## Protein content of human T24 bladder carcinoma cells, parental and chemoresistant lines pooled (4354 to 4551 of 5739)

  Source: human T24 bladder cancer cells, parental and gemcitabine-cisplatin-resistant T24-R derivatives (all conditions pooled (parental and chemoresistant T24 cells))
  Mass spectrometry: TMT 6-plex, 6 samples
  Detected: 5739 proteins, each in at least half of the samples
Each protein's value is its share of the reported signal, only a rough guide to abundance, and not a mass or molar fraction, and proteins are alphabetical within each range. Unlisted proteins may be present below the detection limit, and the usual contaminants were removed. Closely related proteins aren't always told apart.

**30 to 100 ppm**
Gene or accession	Accession	Protein
A0A0A1HAV9	A0A0A1HAV9	Ras-related protein Rab-4
A0A140VJR3	A0A140VJR3	Phosphoglycerate kinase
A0A384MEH9	A0A384MEH9	Epididymis secretory sperm binding protein
A0A669KAX9	A0A669KAX9	Ribosomal_L2_C domain-containing protein
ABL2	P42684	Tyrosine-protein kinase ABL2
ABRACL	Q9P1F3	Costars family protein ABRACL
ACOX3	O15254	Peroxisomal acyl-coenzyme A oxidase 3
AP1S2	A0A024RBX8	Adaptor-related protein complex 1, sigma 2 subunit, isoform CRA_d
APOO	Q9BUR5	MICOS complex subunit MIC26
ARL6IP4	F8WCT1	ADP-ribosylation factor-like protein 6-interacting protein 4
ATP6V1G1	A0A024R883	V-type proton ATPase subunit G
B2RD40	B2RD40	cDNA, FLJ96442, highly similar to Homo sapiens copine II (CPNE2), mRNA
B3KT21	B3KT21	BH3-interacting domain death agonist
B3KVF3	B3KVF3	cDNA FLJ16485 fis, clone BRTHA3004307, highly similar to Dual specificity protein kinase CLK3
B3KWN0	B3KWN0	cDNA FLJ43389 fis, clone OCBBF2007068, highly similar to Ankyrin repeat domain-containing protein 52
B4DG61	B4DG61	cDNA FLJ56430, highly similar to Polyhomeotic-like protein 2
B4DKM0	B4DKM0	cDNA FLJ51883, highly similar to Mitochondrial 39S ribosomal protein L3
B4DN81	B4DN81	cDNA FLJ59356, highly similar to N-acetylserotonin O-methyltransferase-like protein
B4DNH1	B4DNH1	Profilin
B4DNJ4	B4DNJ4	cDNA FLJ53742, highly similar to Urokinase-type plasminogen activator
B4DSC2	B4DSC2	Elongation of very long chain fatty acids protein
B4DUP5	B4DUP5	cDNA FLJ60165, highly similar to Translation initiation factor eIF-2B subunit delta
B4DWW0	B4DWW0	Peroxisomal targeting signal 1 receptor
B4DXV9	B4DXV9	Protein arginine methyltransferase NDUFAF7
B4DZ55	B4DZ55	Dolichyl-phosphate-mannose--protein mannosyltransferase
B4E0E0	B4E0E0	cDNA FLJ54898, highly similar to Homo sapiens transmembrane protein 41B (TMEM41B), mRNA
B4GALT7	Q9UBV7	Beta-1,4-galactosyltransferase 7
B7Z3E3	B7Z3E3	Reticulon
BCL2L12	Q9HB09	Bcl-2-like protein 12
BIRC2	E9PMH5	Baculoviral IAP repeat-containing protein 2
BIRC5	O15392	Baculoviral IAP repeat-containing protein 5
BLTP3B	A0JNW5	Bridge-like lipid transfer protein family member 3B
BOD1	Q96IK1	Biorientation of chromosomes in cell division protein 1
BORCS5	Q969J3	BLOC-1-related complex subunit 5
BRD7	Q9NPI1	Bromodomain-containing protein 7
C10orf70	A0A024QZN7	Chromosome 10 open reading frame 70, isoform CRA_b
C1orf121	A0A024R5P6	Chromosome 1 open reading frame 121, isoform CRA_b
CAPN2	P17655	Calpain-2 catalytic subunit
CAST	A0A6Q8PH20	Calpastatin
CCDC43	Q96MW1	Coiled-coil domain-containing protein 43
CDC20	Q12834	Cell division cycle protein 20 homolog
CDC42BPA	Q5VT25	Serine/threonine-protein kinase MRCK alpha
CENPM	B1AHQ6	Centromere protein M
CEP290	A0A6Q8PGB1	Centrosomal protein of 290 kDa
CFAP36	Q96G28	Cilia- and flagella-associated protein 36
CHAC2	Q8WUX2	Glutathione-specific gamma-glutamylcyclotransferase 2
CHD2	O14647	Chromodomain-helicase-DNA-binding protein 2
CHD6	Q8TD26	Chromodomain-helicase-DNA-binding protein 6
CIAO2B	Q9Y3D0	Cytosolic iron-sulfur assembly component 2B
COA1	Q9GZY4	Cytochrome c oxidase assembly factor 1 homolog
COMMD4	Q9H0A8	COMM domain-containing protein 4
COQ5	Q5HYK3	2-methoxy-6-polyprenyl-1,4-benzoquinol methylase, mitochondrial
DLGAP4	Q9Y2H0	Disks large-associated protein 4
DMD	A0A5H1ZRP8	Dystrophin
DPH2	Q9BQC3	2-(3-amino-3-carboxypropyl)histidine synthase subunit 2
DPY30	Q9C005	Protein dpy-30 homolog
E5KNW2	E5KNW2	DNA polymerase subunit gamma-1
EIF3G	O75821	Eukaryotic translation initiation factor 3 subunit G
EIF5A2	Q9GZV4	Eukaryotic translation initiation factor 5A-2
ERBB2	J3QLU9	Receptor protein-tyrosine kinase
ERCC5	A0A090HNM7	DNA excision repair protein ERCC-5
ETFDH	B4DEQ0	Electron transfer flavoprotein-ubiquinone oxidoreductase
ETS1	Q6FG54	ETS1 protein
EXOSC1	R4GNH9	Exosome complex component CSL4
FBXO38	Q6PIJ6	F-box only protein 38
FERMT2	H0YJ34	Fermitin family homolog 2
FMNL3	Q8IVF7	Formin-like protein 3
GCFC2	P16383	Intron Large complex component GCFC2
GSK3A	P49840	Glycogen synthase kinase-3 alpha
HDHD3	A0A024R837	Haloacid dehalogenase-like hydrolase domain-containing protein 3
HSCB	Q8IWL3	Iron-sulfur cluster co-chaperone protein HscB
IFT22	Q9H7X7	Intraflagellar transport protein 22 homolog
IL6ST	P40189	Interleukin-6 receptor subunit beta
INTS15	Q96N11	Integrator complex subunit 15
KIAA1671	Q9BY89	Uncharacterized protein KIAA1671
LAMTOR5	R4GMU8	Ragulator complex protein LAMTOR5
MAP4K2	Q12851	Mitogen-activated protein kinase kinase kinase kinase 2
MED23	Q9ULK4	Mediator of RNA polymerase II transcription subunit 23
MED28	H0YAA8	Mediator of RNA polymerase II transcription subunit 28
MED4	U4PSC4	Mediator of RNA polymerase II transcription subunit 4
MFF	Q9GZY8	Mitochondrial fission factor
MICOS13	A0A140TA86	MICOS complex subunit MIC13
MIS18BP1	Q6P0N0	Mis18-binding protein 1
MLYCD	O95822	Malonyl-CoA decarboxylase, mitochondrial
MMS22L	Q6ZRQ5	Protein MMS22-like
MOSPD2	Q8NHP6	Motile sperm domain-containing protein 2
MPI	P34949	Mannose-6-phosphate isomerase
MPP1	Q00013	55 kDa erythrocyte membrane protein
MRFAP1	Q9Y605	MORF4 family-associated protein 1
MRGBP	Q9NV56	MRG/MORF4L-binding protein
MRPL46	Q9H2W6	Large ribosomal subunit protein mL46
MRPL52	Q86TS9	Large ribosomal subunit protein mL52
MRPS24	Q96EL2	Small ribosomal subunit protein uS3m
MYH14	Q7Z406	Myosin-14
MYO10	A0A0A0MQX1	Unconventional myosin-X
MZT1	Q08AG7	Mitotic-spindle organizing protein 1
NDUFAF3	Q9BU61	NADH dehydrogenase [ubiquinone] 1 alpha subcomplex assembly factor 3
NDUFS5	Q6IBA0	NADH dehydrogenase [ubiquinone] iron-sulfur protein 5
NME3	Q13232	Nucleoside diphosphate kinase 3
NME7	Q9Y5B8	Nucleoside diphosphate kinase homolog 7
NSMCE2	E5RFJ1	E3 SUMO-protein ligase NSE2
NSMCE4A	Q9NXX6	Non-structural maintenance of chromosomes element 4 homolog A
OGFRL1	Q5TC84	Opioid growth factor receptor-like protein 1
OPA3	Q9H6K4	Optic atrophy 3 protein
ORMDL1	Q9P0S3	ORM1-like protein 1
OTUD5	Q96G74	OTU domain-containing protein 5
PEX16	E9PMS3	Peroxisomal membrane protein PEX16
PIEZO1	Q92508	Piezo-type mechanosensitive ion channel component 1
PLEC	Q15149	Plectin
PLEKHA6	Q5VTI5	Pleckstrin homology domain-containing family A member 6
PLOD2	O00469	Procollagen-lysine,2-oxoglutarate 5-dioxygenase 2
POLR1F	Q3B726	DNA-directed RNA polymerase I subunit RPA43
POLR2F	U3KQB0	DNA-directed RNA polymerases I, II, and III subunit RPABC2
PSMG3	Q9BT73	Proteasome assembly chaperone 3
Q53G11	Q53G11	L-serine ammonia-lyase
Q59F09	Q59F09	ATP-dependent DNA helicase
Q9HA11	Q9HA11	Histone H2A
REEP4	Q9H6H4	Receptor expression-enhancing protein 4
RHBDD2	Q6NTF9	Rhomboid domain-containing protein 2
RILPL1	Q5EBL4	RILP-like protein 1
RNASEH2C	E9PN81	Ribonuclease H2 subunit C
RPAP2	Q8IXW5	Putative RNA polymerase II subunit B1 CTD phosphatase RPAP2
RTL8C	A6ZKI3	Retrotransposon Gag-like protein 8C
SETD2	A0A8I5KV15	[Histone H3]-lysine(36) N-trimethyltransferase
SIGMAR1	Q99720	Sigma non-opioid intracellular receptor 1
SKP2	A0A7I2YQC7	S-phase kinase-associated protein 2
SLC25A17	O43808	Peroxisomal membrane protein PMP34
SLC33A1	O00400	Acetyl-coenzyme A transporter 1
SLC39A6	Q13433	Zinc transporter ZIP6
SLMAP	Q14BN4	Sarcolemmal membrane-associated protein
SMIM12	Q96EX1	Small integral membrane protein 12
SNX7	Q9UNH6	Sorting nexin-7
SPARC	F5GY03	SPARC
SPG11	C4B7M4	Spatacsin
TAF12	Q16514	Transcription initiation factor TFIID subunit 12
TAF6L	A0A024R5A7	TAF6-like RNA polymerase II, p300/CBP-associated factor (PCAF)-associated factor, 65kDa, isoform CRA_a
TANC1	Q9C0D5	Protein TANC1
TBCC	Q15814	Tubulin-specific chaperone C
THADA	Q6YHU6	tRNA (32-2'-O)-methyltransferase regulator THADA
TIMM8B	G3XAN8	Mitochondrial import inner membrane translocase subunit
TMEM164	Q9H617	Transmembrane protein 164
TMX4	Q9H1E5	Thioredoxin-related transmembrane protein 4
TPD52L1	E9PNK6	Tumor protein D53
TRAF6	Q9Y4K3	TNF receptor-associated factor 6
TRIM33	A0A024R0F6	Tripartite motif-containing 33, isoform CRA_a
TRMT1L	Q7Z2T5	tRNA (guanine(27)-N(2))-dimethyltransferase
TRUB2	A0A024R886	TruB pseudouridine (Psi) synthase homolog 2 (E. coli), isoform CRA_a
TTC17	Q96AE7	Tetratricopeptide repeat protein 17
TUBA8	C9J2C0	Tubulin alpha chain
TYMP	E5KRG5	Thymidine phosphorylase
UBE2B	P63146	Ubiquitin-conjugating enzyme E2 B
UQCC	Q3KRB6	Chromosome 20 open reading frame 44, isoform CRA_g
UQCRB	P14927	Cytochrome b-c1 complex subunit 7
USP3	Q9Y6I4	Ubiquitin carboxyl-terminal hydrolase 3
YBX3	P16989	Y-box-binding protein 3
YEATS2	Q9ULM3	YEATS domain-containing protein 2
YPEL5	P62699	Protein yippee-like 5
ZBTB10	Q96DT7	Zinc finger and BTB domain-containing protein 10
ZFAND1	Q8TCF1	AN1-type zinc finger protein 1
ZFYVE27	Q5T4F4	Protrudin
ZNHIT3	A0A024R0X8	Zinc finger HIT domain-containing protein 3

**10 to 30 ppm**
Gene	Accession	Description
A0A384MTV1	A0A384MTV1	Rho GTPase-activating protein 7
ADRBK1	A0A0S2Z3I6	G protein-coupled receptor kinase
AKTIP	Q9H8T0	AKT-interacting protein
ALDH7A1	A0A1B0GTG2	Alpha-aminoadipic semialdehyde dehydrogenase
ATPAF2	C9J2Q2	ATP synthase mitochondrial F1 complex assembly factor 2
B3KNH6	B3KNH6	cDNA FLJ14631 fis, clone NT2RP2000660, highly similar to Homo sapiens fidgetin-like 1 (FIGNL1), mRNA
B4DL56	B4DL56	Polypeptide N-acetylgalactosaminyltransferase
C14orf150	A0A024R667	WD repeat-containing protein 89
CENPO	Q9BU64	Centromere protein O
CEP250	Q9BV73	Centrosome-associated protein CEP250
CNNM2	Q9H8M5	Metal transporter CNNM2
DKFZp547A0616	Q5JQ44	Ras-related protein Rap-2
EEF2K	O00418	Eukaryotic elongation factor 2 kinase
FLJ00009	Q9H7Q8	Solute carrier family 12 member 9
FLJ11193	A0A024RE14	Uncharacterized protein
GPAT4	Q86UL3	Glycerol-3-phosphate acyltransferase 4
GPSM1	Q86YR5	G-protein-signaling modulator 1
HDHD2	Q9H0R4	Haloacid dehalogenase-like hydrolase domain-containing protein 2
HOOK2	Q96ED9	Protein Hook homolog 2
KIAA0753	Q2KHM9	Protein moonraker
LPGAT1	Q92604	Acyl-CoA:lysophosphatidylglycerol acyltransferase 1
MED10	Q9BTT4	Mediator of RNA polymerase II transcription subunit 10
MTMR6	Q9Y217	Phosphatidylinositol-3,5-bisphosphate 3-phosphatase MTMR6
NUFIP1	Q9UHK0	FMR1-interacting protein NUFIP1
PTDSS2	A0A024RC97	Phosphatidylserine synthase
RAB6A	Q6FGX3	RAB6A protein
SLC19A1	P41440	Reduced folate transporter
SLC7A1	A0A0A8K9B7	Solute carrier family 7 (Cationic amino acid transporter, y+ system), member 1
SUPT4H1	P63272	Transcription elongation factor SPT4
TNRC6B	Q9UPQ9	Trinucleotide repeat-containing gene 6B protein
TRAPPC2L	A0A0B4J294	Trafficking protein particle complex subunit 2-like protein
TUBGCP6	E7EQL8	Gamma-tubulin complex component 6
VRK2	Q05CR6	VRK2 protein
WDR73	H0YMT3	WD repeat-containing protein 73
XPA	P23025	DNA repair protein complementing XP-A cells
ZFP36L2	P47974	mRNA decay activator protein ZFP36L2
ZNF516	Q92618	Zinc finger protein 516